**Zea mays ZEAMMB73_Zm00001d028630, Heat shock cognate 70 kDa protein 2**

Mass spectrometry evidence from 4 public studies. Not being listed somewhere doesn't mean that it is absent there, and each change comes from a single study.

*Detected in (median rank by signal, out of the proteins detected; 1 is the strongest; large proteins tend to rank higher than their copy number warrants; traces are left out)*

- embryo | rank 78 of 1700 (1 study)
- root (Zea mays with Herbaspirillum seropedicae) | rank 110 of 1000 (1 study)
- leaf | rank 160 of 1700 (1 study)
- callus | rank 170 of 1400 (1 study)
- root | rank 770 of 2200 (1 study)